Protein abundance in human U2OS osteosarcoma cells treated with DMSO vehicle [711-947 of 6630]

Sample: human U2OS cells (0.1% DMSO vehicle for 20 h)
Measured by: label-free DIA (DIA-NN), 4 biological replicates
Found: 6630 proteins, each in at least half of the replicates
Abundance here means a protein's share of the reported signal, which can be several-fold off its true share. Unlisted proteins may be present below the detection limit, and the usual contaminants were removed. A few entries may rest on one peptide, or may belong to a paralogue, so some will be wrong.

Rank	Gene name	Protein name	Abundance (%)
711	MCM7	DNA replication licensing factor MCM7	0.028
712	PSMC2	26S proteasome regulatory subunit 7	0.028
713	COPZ1	Coatomer subunit zeta-1	0.028
714	MYH14	Myosin-14	0.028
715	FHL1	Four and a half LIM domains protein 1	0.028
716	UGDH	UDP-glucose 6-dehydrogenase	0.028
717	RAB14	Ras-related protein Rab-14	0.028
718	TK1	Thymidine kinase, cytosolic	0.028
719	RTN3	Reticulon-3	0.028
720	ABLIM1	Actin-binding LIM protein 1	0.027
721	NAXE	NAD(P)H-hydrate epimerase	0.027
722	TOR1AIP2		0.027
723	ASNS	Asparagine synthetase [glutamine-hydrolyzing]	0.027
724	BTF3L4	Transcription factor BTF3 homolog 4	0.027
725	COX7A2	Cytochrome c oxidase subunit 7A2, mitochondrial	0.027
726	TPM1	Tropomyosin alpha-1 chain	0.027
727	USP5	Ubiquitin carboxyl-terminal hydrolase 5	0.027
728	PLBD2	Putative phospholipase B-like 2	0.027
729	DYNC1LI1	Cytoplasmic dynein 1 light intermediate chain 1	0.027
730	LIMA1	LIM domain and actin-binding protein 1	0.027
731	HDGFL3	Hepatoma-derived growth factor-related protein 3	0.027
732	EIF4E	Eukaryotic translation initiation factor 4E	0.027
733	GRN	Progranulin	0.027
734	RANGAP1	Ran GTPase-activating protein 1	0.027
735	TMEM43	Transmembrane protein 43	0.027
736	PSMD6	26S proteasome non-ATPase regulatory subunit 6	0.027
737	CTSZ	Cathepsin Z	0.027
738	SNRPD1	Small nuclear ribonucleoprotein Sm D1	0.027
739	RECQL	ATP-dependent DNA helicase Q1	0.027
740	PSMB7	Proteasome subunit beta type-7	0.027
741	DAD1	Dolichyl-diphosphooligosaccharide--protein glycosyltransferase subunit DAD1	0.027
742	EIF2S2	Eukaryotic translation initiation factor 2 subunit 2	0.027
743	ACTR2	Actin-related protein 2	0.026
744	IDH3A	Isocitrate dehydrogenase [NAD] subunit alpha, mitochondrial	0.026
745	DECR1	2,4-dienoyl-CoA reductase [(3E)-enoyl-CoA-producing], mitochondrial	0.026
746	NANS	N-acetylneuraminate-9-phosphate synthase	0.026
747	NAMPT	Nicotinamide phosphoribosyltransferase	0.026
748	MORF4L1	Mortality factor 4-like protein 1	0.026
749	COPB1	Coatomer subunit beta	0.026
750	DLD	Dihydrolipoyl dehydrogenase, mitochondrial	0.026
751	CNBP	CCHC-type zinc finger nucleic acid binding protein	0.026
752	PPIH	Peptidyl-prolyl cis-trans isomerase H	0.026
753	TOMM20	Mitochondrial import receptor subunit TOM20 homolog	0.026
754	COPA	Coatomer subunit alpha	0.026
755	TARDBP	TAR DNA-binding protein 43	0.026
756	ALCAM	CD166 antigen	0.026
757	KTN1	Kinectin	0.026
758	MAT2A	S-adenosylmethionine synthase isoform type-2	0.026
759	TXNL1	Thioredoxin-like protein 1	0.026
760	MARCKSL1	MARCKS-related protein	0.026
761	RPS24	Small ribosomal subunit protein eS24	0.026
762	FXR1	RNA-binding protein FXR1	0.026
763	ABCE1	ATP-binding cassette sub-family E member 1	0.026
764	CPSF7	Cleavage and polyadenylation specificity factor subunit 7	0.026
765	WDR82	WD repeat-containing protein 82	0.026
766	ACO1	Cytoplasmic aconitate hydratase	0.026
767	MBOAT7	Membrane-bound acylglycerophosphatidylinositol O-acyltransferase MBOAT7	0.026
768	SCP2	Sterol carrier protein 2	0.026
769	SH3GL1	Endophilin-A2	0.026
770	PRCP	Lysosomal Pro-X carboxypeptidase	0.026
771	ATP6V1A	V-type proton ATPase catalytic subunit A	0.026
772	MAP2K1	Dual specificity mitogen-activated protein kinase kinase 1	0.026
773	GLOD4	Glyoxalase domain-containing protein 4	0.026
774	DYNLL2	Dynein light chain 2, cytoplasmic	0.025
775	SSR4	Translocon-associated protein subunit delta	0.025
776	HAUS5	HAUS augmin-like complex subunit 5	0.025
777	GSPT1	Eukaryotic peptide chain release factor GTP-binding subunit ERF3A	0.025
778	VPS35	Vacuolar protein sorting-associated protein 35	0.025
779	XPO4	Exportin-4	0.025
780	SMC2	Structural maintenance of chromosomes protein 2	0.025
781	DNAJA2	DnaJ homolog subfamily A member 2	0.025
782	MANF	Mesencephalic astrocyte-derived neurotrophic factor	0.025
783	GFPT1	Glutamine--fructose-6-phosphate aminotransferase [isomerizing] 1	0.025
784	OXCT1	Succinyl-CoA:3-ketoacid coenzyme A transferase 1, mitochondrial	0.025
785	RBM3	RNA-binding protein 3	0.025
786	BCAT1	Branched-chain-amino-acid aminotransferase, cytosolic	0.025
787	API5	Apoptosis inhibitor 5	0.025
788	HP1BP3	Heterochromatin protein 1-binding protein 3	0.025
789	VARS1	Valine--tRNA ligase	0.025
790	RCC1	Regulator of chromosome condensation	0.025
791	ESYT2	Extended synaptotagmin-2	0.025
792	CSNK2B	Casein kinase II subunit beta	0.025
793	YARS1	Tyrosine--tRNA ligase, cytoplasmic	0.025
794	NDC1	Nucleoporin NDC1	0.025
795	ESYT1	Extended synaptotagmin-1	0.025
796	HNRNPDL	Heterogeneous nuclear ribonucleoprotein D-like	0.025
797	EMD	Emerin	0.025
798	SFXN1	Sideroflexin-1	0.025
799	PRMT5	Protein arginine N-methyltransferase 5	0.025
800	DNAJB1	DnaJ homolog subfamily B member 1	0.025
801	CYRIB	CYFIP-related Rac1 interactor B	0.025
802	AP1B1	AP-1 complex subunit beta-1	0.025
803	ALDH18A1	Delta-1-pyrroline-5-carboxylate synthase	0.025
804	RPL38	Large ribosomal subunit protein eL38	0.025
805	LTA4H	Leukotriene A-4 hydrolase	0.024
806	CMTM3	CKLF-like MARVEL transmembrane domain-containing protein 3	0.024
807	ERO1A	ERO1-like protein alpha	0.024
808	GNAI2	Guanine nucleotide-binding protein G(i) subunit alpha-2	0.024
809	STT3B	Dolichyl-diphosphooligosaccharide--protein glycosyltransferase subunit STT3B	0.024
810	PFDN1	Prefoldin subunit 1	0.024
811	RRM2	Ribonucleoside-diphosphate reductase subunit M2	0.024
812	ZNF207	BUB3-interacting and GLEBS motif-containing protein ZNF207	0.024
813	SF1	Splicing factor 1	0.024
814	NUDT5	ADP-sugar pyrophosphatase	0.024
815	LAGE3	EKC/KEOPS complex subunit LAGE3	0.024
816	ANXA7	Annexin A7	0.024
817	CAPN1	Calpain-1 catalytic subunit	0.024
818	PPIL1	Peptidyl-prolyl cis-trans isomerase-like 1	0.024
819	ISOC1	Isochorismatase domain-containing protein 1	0.024
820	NPEPPS	Puromycin-sensitive aminopeptidase	0.024
821	SON	Protein SON	0.024
822	ATP5PB	ATP synthase peripheral stalk subunit b, mitochondrial	0.024
823	SNX12	Sorting nexin-12	0.024
824	RRBP1	Ribosome-binding protein 1	0.024
825	HNRNPH2	Heterogeneous nuclear ribonucleoprotein H2	0.024
826	CACYBP	Calcyclin-binding protein	0.024
827	TMEM106B	Transmembrane protein 106B	0.024
828	PABPC1	Polyadenylate-binding protein 1	0.023
829	CD63	CD63 antigen	0.023
830	TNPO1	Transportin-1	0.023
831	C1QBP	Complement component 1 Q subcomponent-binding protein, mitochondrial	0.023
832	SDHA	Succinate dehydrogenase [ubiquinone] flavoprotein subunit, mitochondrial	0.023
833	PSMD8	26S proteasome non-ATPase regulatory subunit 8	0.023
834	SLC25A10	Mitochondrial dicarboxylate carrier	0.023
835	SAE1	SUMO-activating enzyme subunit 1	0.023
836	COL4A2	Collagen alpha-2(IV) chain	0.023
837	GNB1	Guanine nucleotide-binding protein G(I)/G(S)/G(T) subunit beta-1	0.023
838	CAND1	Cullin-associated NEDD8-dissociated protein 1	0.023
839	NSDHL	Sterol-4-alpha-carboxylate 3-dehydrogenase, decarboxylating	0.023
840	VBP1	Prefoldin subunit 3	0.023
841	TMEM33	Transmembrane protein 33	0.023
842	ANXA11	Annexin A11	0.023
843	PCYOX1	Prenylcysteine oxidase 1	0.023
844	STT3A	Dolichyl-diphosphooligosaccharide--protein glycosyltransferase subunit STT3A	0.023
845	PSMD14	26S proteasome non-ATPase regulatory subunit 14	0.023
846	DR1	Protein Dr1	0.023
847	AP1M1	AP-1 complex subunit mu-1	0.023
848	CARS1	Cysteine--tRNA ligase, cytoplasmic	0.023
849	GSS	Glutathione synthetase	0.023
850	VAPB	Vesicle-associated membrane protein-associated protein B/C	0.023
851	GNB2	Guanine nucleotide-binding protein G(I)/G(S)/G(T) subunit beta-2	0.023
852	IDH3G	Isocitrate dehydrogenase [NAD] subunit gamma, mitochondrial	0.023
853	HEATR1	HEAT repeat-containing protein 1	0.023
854	SOD2	Superoxide dismutase [Mn], mitochondrial	0.023
855	PSME2	Proteasome activator complex subunit 2	0.023
856	COPG1	Coatomer subunit gamma-1	0.023
857	JPT2	Jupiter microtubule associated homolog 2	0.023
858	PAIP1	Polyadenylate-binding protein-interacting protein 1	0.023
859	ENAH	Protein enabled homolog	0.023
860	PDAP1	28 kDa heat- and acid-stable phosphoprotein	0.023
861	ERC1	ELKS/Rab6-interacting/CAST family member 1	0.023
862	PLOD1	Procollagen-lysine,2-oxoglutarate 5-dioxygenase 1	0.023
863	ALDH9A1	4-trimethylaminobutyraldehyde dehydrogenase	0.023
864	UBA2	SUMO-activating enzyme subunit 2	0.022
865	ELOC	Elongin-C	0.022
866	RBX1	E3 ubiquitin-protein ligase RBX1	0.022
867	UGGT1	UDP-glucose:glycoprotein glucosyltransferase 1	0.022
868	GRPEL1	GrpE protein homolog 1, mitochondrial	0.022
869	HGS	Hepatocyte growth factor-regulated tyrosine kinase substrate	0.022
870	MTPN	Myotrophin	0.022
871	SEC16A	Protein transport protein Sec16A	0.022
872	PSME1	Proteasome activator complex subunit 1	0.022
873	EZHIP	EZH inhibitory protein	0.022
874	MYDGF	Myeloid-derived growth factor	0.022
875	DCTN2	Dynactin subunit 2	0.022
876	COL1A1	Collagen alpha-1(I) chain	0.022
877	SKP1	S-phase kinase-associated protein 1	0.022
878	GMPPB	Mannose-1-phosphate guanylyltransferase catalytic subunit beta	0.022
879	UQCRC2	Cytochrome b-c1 complex subunit 2, mitochondrial	0.022
880	PSMF1	Proteasome inhibitor PI31 subunit	0.022
881	PBK	Lymphokine-activated killer T-cell-originated protein kinase	0.022
882	PPP3CA	Protein phosphatase 3 catalytic subunit alpha	0.022
883	ALDH1B1	Aldehyde dehydrogenase X, mitochondrial	0.022
884	ANP32E	Acidic leucine-rich nuclear phosphoprotein 32 family member E	0.022
885	SEC24C	Protein transport protein Sec24C	0.022
886	ARL8B	ADP-ribosylation factor-like protein 8B	0.022
887	NSFL1C	NSFL1 cofactor p47	0.022
888	DAZAP1	DAZ-associated protein 1	0.022
889	CBR1	Carbonyl reductase [NADPH] 1	0.022
890	ACAT1	Acetyl-CoA acetyltransferase, mitochondrial	0.022
891	TRAPPC3	Trafficking protein particle complex subunit 3	0.022
892	SRP68	Signal recognition particle subunit SRP68	0.022
893	GLG1	Golgi apparatus protein 1	0.022
894	CTNNA1	Catenin alpha-1	0.022
895	RFC2	Replication factor C subunit 2	0.022
896	RBM25	RNA-binding protein 25	0.022
897	COX5A	Cytochrome c oxidase subunit 5A, mitochondrial	0.022
898	YKT6	Synaptobrevin homolog YKT6	0.022
899	CD2BP2	CD2 antigen cytoplasmic tail-binding protein 2	0.022
900	PSMD4	26S proteasome non-ATPase regulatory subunit 4	0.022
901	ARL6IP1	ADP-ribosylation factor-like protein 6-interacting protein 1	0.022
902	NDUFB11	NADH dehydrogenase [ubiquinone] 1 beta subcomplex subunit 11, mitochondrial	0.022
903	UBE2N	Ubiquitin-conjugating enzyme E2 N	0.022
904	ACTL6A	Actin-like protein 6A	0.022
905	KIF5B	Kinesin-1 heavy chain	0.022
906	STAT1	Signal transducer and activator of transcription 1-alpha/beta	0.022
907	SPC25	Kinetochore protein Spc25	0.022
908	SEPHS1	Selenide, water dikinase 1	0.022
909	PFDN6	Prefoldin subunit 6	0.022
910	AP1G1	AP-1 complex subunit gamma-1	0.022
911	PURA	Transcriptional activator protein Pur-alpha	0.022
912	RFC4	Replication factor C subunit 4	0.022
913	RPL36A	Large ribosomal subunit protein eL42	0.021
914	ALDH2	Aldehyde dehydrogenase, mitochondrial	0.021
915	ILF2	Interleukin enhancer-binding factor 2	0.021
916	TPD52L2	Tumor protein D54	0.021
917	SNRPC	U1 small nuclear ribonucleoprotein C	0.021
918	BAG2	BAG family molecular chaperone regulator 2	0.021
919	NDUFS1	NADH-ubiquinone oxidoreductase 75 kDa subunit, mitochondrial	0.021
920	TUBB3	Tubulin beta-3 chain	0.021
921	PGM3	Phosphoacetylglucosamine mutase	0.021
922	HNRNPR	Heterogeneous nuclear ribonucleoprotein R	0.021
923	PCBD1	Pterin-4-alpha-carbinolamine dehydratase	0.021
924	SMS	Spermine synthase	0.021
925	UROD	Uroporphyrinogen decarboxylase	0.021
926	CAPRIN1	Caprin-1	0.021
927	ACTR1A	Alpha-centractin	0.021
928	CARHSP1	Calcium-regulated heat-stable protein 1	0.021
929	HNRNPA0	Heterogeneous nuclear ribonucleoprotein A0	0.021
930	NCAPD2	Condensin complex subunit 1	0.021
931	SRRM1	Serine/arginine repetitive matrix protein 1	0.021
932	CYB5B	Cytochrome b5 type B	0.021
933	XRN2	5'-3' exoribonuclease 2	0.021
934	SRM	Spermidine synthase	0.021
935	RNPEP	Aminopeptidase B	0.021
936	BRK1	Protein BRICK1	0.021
937	SLC1A5	Neutral amino acid transporter B(0)	0.021
938	ATP5PD	ATP synthase peripheral stalk subunit d, mitochondrial	0.021
939	DNAAF5	Dynein axonemal assembly factor 5	0.021
940	DHCR7	7-dehydrocholesterol reductase	0.021
941	FUBP3	Far upstream element-binding protein 3	0.021
942	HNRNPA3	Heterogeneous nuclear ribonucleoprotein A3	0.021
943	XPO5	Exportin-5	0.021
944	EIF3H	Eukaryotic translation initiation factor 3 subunit H	0.021
945	MSH6	DNA mismatch repair protein Msh6	0.021
946	PLS3	Plastin-3	0.021
947	AMPD2	AMP deaminase 2	0.021